Chlorocebus sabaeus GLMN, Glomulin, FKBP associated protein

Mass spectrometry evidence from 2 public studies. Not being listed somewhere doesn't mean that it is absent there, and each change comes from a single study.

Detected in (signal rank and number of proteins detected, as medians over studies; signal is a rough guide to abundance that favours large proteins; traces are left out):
* COS-7 cells | #2600 of 7900 (1 study)
* Vero E6 cells (Chlorocebus sabaeus with Severe acute respiratory syndrome coronavirus 2) | #3400 of 6100 (1 study)
* Vero E6 cells | #3600 of 6100 (1 study)